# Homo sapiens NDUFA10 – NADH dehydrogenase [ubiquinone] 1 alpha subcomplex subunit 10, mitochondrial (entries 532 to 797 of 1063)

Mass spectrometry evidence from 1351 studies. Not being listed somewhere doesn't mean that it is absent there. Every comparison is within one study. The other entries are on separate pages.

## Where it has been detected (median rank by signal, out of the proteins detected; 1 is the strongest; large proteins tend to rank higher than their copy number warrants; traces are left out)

1BR3-hTERT cells [rank 2200 of 7400 (1 study)]
MDA-MB-468 cells [rank 1900 of 5600 (5 studies, 1400 to 3900)]
intervertebral disc (Homo sapiens with Mycobacterium tuberculosis) [rank 940 of 1400 (1 study)]
skin fibroblasts [rank 1600 of 4100 (7 studies, 790 to 3700)]
RERF-LC-KJ cells [rank 1400 of 3300 (1 study)]
bone marrow mesenchymal stem cells [rank 1600 of 4000 (3 studies, 1100 to 2200)]
SK-N-BE(2) cells (Homo sapiens with Human alphaherpesvirus 3) [rank 1900 of 5600 (1 study)]
A431/CCKBR cells [rank 1500 of 3500 (1 study)]
iPSC-derived cortical neurons [rank 1900 of 5500 (2 studies, 1600 to 2200)]
A549 cells (Homo sapiens with Influenza B virus) [rank 1900 of 5300 (1 study)]
HEK293A cells [rank 1700 of 4400 (1 study)]
sputum [rank 1300 of 2600 (1 study)]
mitral valve [rank 1400 of 3000 (1 study)]
pheochromocytoma cells [rank 1500 of 3600 (1 study)]
SK-N-SH cells (Homo sapiens with Japanese encephalitis virus) [rank 1500 of 3200 (1 study)]
DLD-1 cells [rank 1700 of 4200 (8 studies, middle half 1500 to 1800)]
bronchial epithelial cells [rank 1700 of 4600 (2 studies, 1300 to 2200)]
SK-N-SH cells (Homo sapiens with West Nile virus) [rank 1500 of 3200 (1 study)]
RS4;11 cells [rank 2000 of 5800 (1 study)]
UT-7 cells [rank 2000 of 5900 (1 study)]
Caco-2 cells [rank 1800 of 4900 (4 studies, 1500 to 2400)]
HEL92.1.7 cells [rank 2000 of 5800 (1 study)]
thyroid gland [rank 1700 of 4100 (2 studies, 1400 to 1900)]
A1847 cells [rank 1700 of 4400 (1 study)]
testis [rank 1600 of 3900 (2 studies, 1400 to 1800)]
ERα-CALUX cells [rank 1800 of 4700 (1 study)]
UPMM2 cells [rank 1400 of 3000 (1 study)]
COR-L24 cells [rank 2400 of 8500 (1 study)]
BxPC-3 cells [rank 1500 of 3400 (2 studies)]
iPSC-derived cardiomyocyte differentiation culture [rank 1700 of 4400 (1 study)]
adipose tissue mast cells [rank 1400 of 3000 (1 study)]
U1 cells (Homo sapiens with Human immunodeficiency virus 1) [rank 2100 of 6400 (1 study)]
umbilical cord blood [rank 1200 of 2200 (1 study)]
iPSC-derived neural stem cells [rank 1000 of 1500 (1 study)]
2-cell embryo [rank 2100 of 6100 (1 study)]
imBMEP-A cells [rank 1600 of 3500 (1 study)]
SW1990 cells [rank 2200 of 7000 (1 study)]
SUM159PT cells [rank 2000 of 5600 (5 studies, 1600 to 3800)]
IGROV1 cells [rank 1900 of 5200 (1 study)]
WaGa cells (Homo sapiens with Merkel cell polyomavirus) [rank 1700 of 4200 (1 study)]
prostate [rank 1400 of 2500 (3 studies, 1200 to 1400)]
VM-Cub-1 cells [rank 1300 of 2400 (1 study)]
A-498 cells [rank 2000 of 5300 (2 studies, 1800 to 2100)]
U937 cells [rank 2100 of 6100 (4 studies, 1500 to 3100)]
RPE1 cells [rank 1700 of 3800 (4 studies, 1600 to 2200)]
alveolar type 2 epithelial cells [rank 1400 of 2600 (1 study)]
OCI cells [rank 1400 of 2900 (1 study)]
HPNE cells [rank 1900 of 4900 (1 study)]
midbrain organoids [rank 2100 of 6300 (1 study)]
HFFF-TERT fibroblasts (Homo sapiens with human cytomegalovirus) [rank 2100 of 5800 (1 study)]
proximal colon [rank 1100 of 1600 (1 study)]
thymus [rank 1500 of 3100 (1 study)]
MDA-MB-231 cells [rank 1900 of 4900 (28 studies, middle half 1300 to 2400)]
OCI-AML2 cells [rank 2100 of 6100 (1 study)]
B-ALL cells [rank 1200 of 1800 (1 study)]
brain organoids (Homo sapiens with Oropouche virus) [rank 2000 of 5200 (1 study)]
mesenchymal stem cells [rank 1900 of 4800 (4 studies, 600 to 3300)]
SW48 cells [rank 1600 of 3400 (1 study)]
exocrine pancreas parenchyma [rank 1400 of 2500 (1 study)]
bone marrow reticulocytes [rank 1100 of 1700 (1 study)]
frontal lobe [rank 1500 of 2900 (1 study)]
Huh1 cells [rank 2100 of 5900 (2 studies, 1700 to 2500)]
luminal progenitor cells [rank 2100 of 5800 (1 study)]
HFFF-TERT fibroblasts [rank 2300 of 6900 (2 studies, 1900 to 2700)]
trophectoderm-like cells [rank 2600 of 8600 (1 study)]
breast tumor [rank 1800 of 4100 (7 studies, 530 to 2500)]
MDA-MB-435 cells [rank 1200 of 2000 (1 study)]
SW480 and SW620 cells [rank 1700 of 3700 (1 study)]
KBM-7 cells [rank 2400 of 7500 (1 study)]
distal colon [rank 1100 of 1600 (1 study)]
A375R cells [rank 2100 of 5600 (1 study)]
HMC3 cells [rank 2500 of 8100 (2 studies, 2300 to 2600)]
circulating osteoprogenitor cells [rank 1500 of 2900 (1 study)]
podocytes [rank 1400 of 2700 (2 studies, 1300 to 1600)]
HGEK-16 gingival keratinocytes (Homo sapiens with Aggregatibacter actinomycetemcomitans) [rank 1600 of 3300 (1 study)]
BJ-5ta cells [rank 2200 of 6400 (1 study)]
HFFF-TERT fibroblasts (Homo sapiens with Vaccinia virus) [rank 2300 of 6900 (2 studies, 1900 to 2700)]
glioma stem cells [rank 2400 of 7000 (3 studies, 1900 to 2600)]
AsPC-1 cells [rank 2100 of 5300 (2 studies, 1600 to 2500)]
cervical squamous cell carcinoma cells [rank 2200 of 6300 (1 study)]
intracellular in epithelial cells (Pseudomonas aeruginosa with Homo sapiens) [rank 1800 of 4200 (1 study)]
HSB-2 cells [rank 1600 of 3300 (1 study)]
ECRF24 cells [rank 1600 of 3300 (1 study)]
HFE cells [rank 1200 of 1700 (1 study)]
skin [rank 1700 of 3400 (9 studies, middle half 1400 to 1900)]
Caco-2 cells (Homo sapiens with Severe acute respiratory syndrome coronavirus 2) [rank 2000 of 5100 (4 studies, 1900 to 2400)]
A549-ACE2 cells (Homo sapiens with Severe acute respiratory syndrome coronavirus 2) [rank 2100 of 5700 (3 studies, 1100 to 2700)]
H292 cells [rank 1200 of 1700 (1 study)]
OMM2.5 cells [rank 1600 of 3400 (1 study)]
JeKo-1 cells [rank 2100 of 5500 (1 study)]
MKN cells [rank 1300 of 2200 (1 study)]
Huh7 cells (Homo sapiens with Severe acute respiratory syndrome coronavirus 2) [rank 2200 of 5900 (2 studies)]
SK-MEL-239 cells [rank 2000 of 4700 (1 study)]
aortic smooth muscle cells [rank 2100 of 5300 (1 study)]
bone marrow mesenchymal progenitor cells [rank 1700 of 3500 (1 study)]
skin mast cells [rank 1600 of 2900 (1 study)]
1411H cells [rank 1300 of 2100 (1 study)]
HPAF-II cells [rank 1700 of 3400 (2 studies, 1300 to 2100)]
germinal vesicle oocytes [rank 2200 of 6000 (1 study)]
QBI-293 cells [rank 2400 of 7000 (1 study)]
HT-1080 cells [rank 2100 of 5000 (5 studies, 1600 to 2800)]
P12-ICHIKAWA cells [rank 1700 of 3300 (1 study)]
endometrium [rank 1800 of 4000 (1 study)]
HGEK-16 gingival keratinocytes [rank 1600 of 3100 (1 study)]
QH cells [rank 1700 of 3500 (1 study)]
HGEK-16 gingival keratinocytes (Homo sapiens with Aggregatibacter aphrophilus) [rank 1700 of 3300 (1 study)]
H1944 cells [rank 1500 of 2700 (1 study)]
2102Ep cells [rank 1700 of 3200 (1 study)]
PC-3 and PC-3M cells [rank 1500 of 2600 (1 study)]
A549-ACE2 cells [rank 2200 of 5700 (3 studies, 1000 to 2600)]
SK-BR-3 cells [rank 2000 of 4400 (2 studies, 1000 to 2900)]
ovarian carcinoma [rank 2000 of 4400 (1 study)]
RH36 cells [rank 1900 of 4300 (1 study)]
vertebra [rank 2200 of 5700 (1 study)]
KURAMOCHI cells [rank 2100 of 5100 (1 study)]
SW1710 cells [rank 1500 of 2500 (1 study)]
THP-1 cells (Homo sapiens with Mycobacterium marinum) [rank 1600 of 3100 (1 study)]
pancreatic ductal adenocarcinoma xenograft (Homo sapiens with Mus musculus) [rank 1600 of 2800 (1 study)]
melanoma [rank 2300 of 6100 (2 studies, 2100 to 2500)]
hematopoietic stem cells [rank 1800 of 3500 (1 study)]
aortic valve [rank 1900 of 3800 (1 study)]
Capan-2 cells [rank 2100 of 4900 (1 study)]
SUP-T1 cells [rank 1600 of 2700 (2 studies, 1300 to 1900)]
air-liquid interface bronchial epithelial cultures (Homo sapiens with Rhinovirus C) [rank 1300 of 1900 (1 study)]
articular chondrocytes [rank 2600 of 7200 (1 study)]
MM6 cells [rank 2300 of 5900 (1 study)]
sonicate fluid [rank 1600 of 2700 (1 study)]
WPMY-1 cells [rank 1700 of 3100 (1 study)]
meninges [rank 1600 of 2800 (2 studies, 1200 to 2000)]
colon submucosa/wall [rank 1700 of 3000 (1 study)]
LGG275 astrocytoma cells [rank 2200 of 5300 (1 study)]
ChiPS4 cells [rank 1900 of 3900 (1 study)]
SGBS preadipocytes [rank 1600 of 2600 (1 study)]
bronchial epithelial cells (Homo sapiens with Severe acute respiratory syndrome coronavirus 2) [rank 2200 of 5400 (1 study)]
SNU-387 cells [rank 2400 of 6300 (2 studies, 1800 to 3100)]
fibroblastic foci [rank 1600 of 2700 (1 study)]
HEL cells [rank 2300 of 5500 (1 study)]
mature monocyte-derived dendritic cells [rank 1900 of 3800 (1 study)]
NCI-H1568 cells [rank 2600 of 7200 (1 study)]
HFF cells infected with parasites (Toxoplasma gondii with Homo sapiens) [rank 2000 of 4000 (1 study)]
786-O cells [rank 1400 of 2200 (1 study)]
KARPAS-45 cells [rank 1800 of 3400 (1 study)]
SK-HEP-1 cells [rank 1900 of 3600 (1 study)]
bronchial epithelial cells (Homo sapiens with Severe acute respiratory syndrome-related coronavirus) [rank 2300 of 5400 (1 study)]
pancreatic stroma [rank 2300 of 5300 (1 study)]
embryoid bodies [rank 2700 of 7200 (1 study)]
cortical plate [rank 1600 of 2600 (1 study)]
H1975 cells [rank 1700 of 3000 (1 study)]
blood platelets [rank 1800 of 3200 (3 studies, 990 to 2400)]
CCRF-CEM cells [rank 1900 of 3600 (1 study)]
HCCLM3 cells [rank 2400 of 5800 (1 study)]
lung adenocarcinoma cells [rank 2700 of 7100 (2 studies, 1700 to 3700)]
HSC-6 cells [rank 1800 of 3200 (1 study)]
cultured breast cell line [rank 2600 of 6900 (1 study)]
stratum corneum [rank 1900 of 3500 (1 study)]
PL-21 cells [rank 2400 of 5700 (1 study)]
HEK293T cells (Homo sapiens with Severe acute respiratory syndrome coronavirus 2) [rank 2300 of 5200 (1 study)]
UPMM3 cells [rank 1800 of 3200 (1 study)]
coronary artery smooth muscle cells [rank 2000 of 3800 (1 study)]
cortical neurons [rank 1500 of 2200 (1 study)]
breast cell lines [rank 1600 of 2300 (1 study)]
Panc 10.05 cells [rank 2400 of 5500 (1 study)]
pancreatic islets [rank 2200 of 4700 (3 studies, 910 to 2300)]
MO3.13 cells [rank 1800 of 3200 (1 study)]
ACHN cells [rank 1900 of 3400 (1 study)]
HGEK-16 gingival keratinocytes (Homo sapiens with Aggregatibacter aphrophilus with Aggregatibacter actinomycetemcomitans) [rank 1900 of 3300 (1 study)]
OKF6/TERT1 cells [rank 2100 of 4100 (1 study)]
Caki-1 cells [rank 1900 of 3400 (1 study)]
HMy2.C1R cells [rank 2900 of 7700 (1 study)]
pelvis [rank 2400 of 5400 (1 study)]
blood neutrophils [rank 2100 of 3900 (6 studies, 1500 to 2500)]
ABC-1 cells [rank 1900 of 3300 (1 study)]
Mono-Mac-6 cells [rank 2600 of 6000 (1 study)]
pluripotent stem cell-derived neurons [rank 2100 of 4100 (1 study)]
NCH82 cells [rank 1700 of 2600 (1 study)]
lymphoma cell lines [rank 3200 of 9100 (1 study)]
Huh-7 Lunet cells [rank 1800 of 2700 (1 study)]
EGI-1 cells [rank 2600 of 5800 (1 study)]
SQ20B cells [rank 1900 of 3200 (1 study)]
BeWo b30 cells [rank 2200 of 4000 (1 study)]
macrophages [rank 2100 of 3600 (2 studies, 2000 to 2100)]
neutrophils [rank 1800 of 2800 (3 studies, 1400 to 2200)]
kidney organoids [rank 2200 of 4200 (1 study)]
Burkitt lymphoma tumor [rank 2400 of 4900 (1 study)]
pancreatic stellate cells [rank 2200 of 4200 (1 study)]
NCI-H838 cells [rank 1900 of 3100 (1 study)]
Flp-In 293 cells [rank 3000 of 7700 (1 study)]
skull bone marrow [rank 2300 of 4300 (1 study)]
dermal microvascular endothelial cells [rank 2800 of 6700 (2 studies, 2800 to 2900)]
SiHa cells (Homo sapiens with Human papillomavirus type 16) [rank 2200 of 3900 (1 study)]
JSQ-3 cells [rank 2000 of 3300 (1 study)]
olfactory mucosa [rank 2000 of 3300 (1 study)]
OVCAR-8 cells [rank 2800 of 6300 (2 studies, 2700 to 2900)]
MOLT-16 cells [rank 2100 of 3400 (1 study)]
NCI-H1650 cells [rank 2100 of 3300 (1 study)]
PEER cells [rank 2100 of 3400 (1 study)]
A549-ACE2 cells (Homo sapiens with Severe acute respiratory syndrome-related coronavirus) [rank 2700 of 5700 (1 study)]
stem cell-derived islets [rank 2400 of 4700 (1 study)]
LOUCY cells [rank 2200 of 3600 (1 study)]
Patu-T cells [rank 1900 of 2800 (1 study)]
ALL-SIL cells [rank 2100 of 3300 (1 study)]
BT-474 cells [rank 2700 of 5600 (3 studies, 1100 to 3600)]
Caki-2 cells [rank 2100 of 3300 (1 study)]
femoral artery [rank 2200 of 3600 (1 study)]
H226 cells [rank 2000 of 3100 (1 study)]
mature monocyte-derived dendritic cells (Homo sapiens with human herpesvirus 1) [rank 2300 of 3800 (1 study)]
blood [rank 2200 of 3400 (1 study)]
hepatic progenitor cells [rank 2200 of 3400 (1 study)]
KCNR cells [rank 3600 of 8700 (1 study)]
ML-2 cells [rank 2900 of 5800 (1 study)]
SCC-25 cells [rank 2200 of 3300 (1 study)]
NLF cells [rank 2300 of 3600 (1 study)]
MD55A3 cells [rank 3400 of 7700 (1 study)]
neuroblastoma cells [rank 2400 of 3800 (1 study)]
H4 neuroglioma cells [rank 2300 of 3500 (1 study)]
iPSC-derived midbrain progenitor cells [rank 3300 of 6700 (1 study)]
SCC61 cells [rank 2300 of 3300 (1 study)]
naive pluripotent stem cells [rank 2700 of 4300 (1 study)]
AC16 cells (Homo sapiens with Severe acute respiratory syndrome coronavirus 2) [rank 2700 of 4400 (1 study)]
LM2 cells [rank 3600 of 7400 (1 study)]
MAST109 cells [rank 3900 of 8700 (1 study)]
meibomian gland carcinoma cells [rank 2600 of 3800 (1 study)]
iPSC-derived myoblasts [rank 3200 of 5700 (1 study)]
HK-2 cells (Homo sapiens with Severe acute respiratory syndrome coronavirus 2) [rank 2900 of 4300 (1 study)]
carotid atherosclerotic plaque [rank 2900 of 4400 (1 study)]
vertebra bone marrow [rank 3300 of 5400 (1 study)]
H9 embryonic stem cells [rank 3000 of 4600 (1 study)]
Mast97 cells [rank 4300 of 8700 (1 study)]
LPS141 cells [rank 3800 of 6600 (1 study)]
pelvis bone marrow [rank 3500 of 5500 (1 study)]
hESC-derived organoids [rank 4100 of 7200 (1 study)]
LNCaP AI cells [rank 4000 of 6700 (1 study)]
D283 Med cells [rank 5100 of 9600 (1 study)]
K029A cells [rank 4400 of 6600 (1 study)]
choroid plexus organoids [rank 4300 of 6300 (1 study)]
mammary xenograft tumor (Homo sapiens with Mus musculus) [rank 5000 of 8100 (1 study)]

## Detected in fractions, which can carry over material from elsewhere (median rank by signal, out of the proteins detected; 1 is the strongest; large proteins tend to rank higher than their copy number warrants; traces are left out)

angular gyrus, Sarkosyl-soluble fraction [rank 160 of 4000 (1 study)]
kidney tubulointerstitium, cellular fraction [rank 120 of 2000 (1 study)]
substantia nigra, synaptosomes [rank 87 of 1100 (1 study)]
HCT116 cells, mitochondria [rank 120 of 1900 (2 studies, 74 to 170)]
skeletal muscle, mitochondria-enriched fraction [rank 110 of 1100 (1 study)]
fibroblasts, mitochondria [rank 160 of 2300 (1 study)]
brain, sarkosyl-insoluble fraction [rank 180 of 2500 (1 study)]
NCI-H358 tumoroids, extracellular matrix extract [rank 180 of 2500 (1 study)]
HEK293T cells, mitochondria [rank 190 of 2800 (3 studies, 190 to 220)]
glomerulus, cellular fraction [rank 180 of 2300 (1 study)]
cerebral cortex, synaptoneurosomes [rank 280 of 5400 (1 study)]
brain white matter, myelin [rank 290 of 4600 (1 study)]
U2OS cells, mitochondria-enriched membranes [rank 280 of 3900 (1 study)]
cerebral cortex, insoluble fraction [rank 160 of 1200 (1 study)]
HAP1 cells, mitochondria [rank 240 of 2700 (1 study)]
kidney tubulointerstitium, extracellular matrix-enriched fraction [rank 190 of 1500 (1 study)]
SK-N-AS cells, plasma membrane [rank 350 of 4400 (1 study)]
U2OS cells, mitochondrial membranes [rank 320 of 3600 (1 study)]
retinal pigment epithelium, mitochondria-enriched fraction [rank 350 of 4100 (1 study)]
K562 cells, mitochondria [rank 300 of 3100 (1 study)]
spinal cord, synaptoneurosomes [rank 410 of 5500 (1 study)]
SK-N-BE(2)-C cells, plasma membrane [rank 440 of 4900 (1 study)]
induced pluripotent stem cells, mitochondria-enriched membranes [rank 370 of 3300 (1 study)]
myeloma plasma cells, cell surface [rank 290 of 2000 (1 study)]
parietal cortex, extracellular matrix [rank 160 of 590 (1 study)]
MOLM-13 cells, mitochondria [rank 320 of 2100 (1 study)]
cerebral cortex, sarkosyl-insoluble fraction [rank 300 of 1800 (1 study)]
SH-SY5Y cells, mitochondria [rank 380 of 3000 (1 study)]
engineered vascular tissue, ECM-enriched extract (guanidine) [rank 680 of 7800 (1 study)]
L363 cells, cell surface [rank 420 of 3000 (1 study)]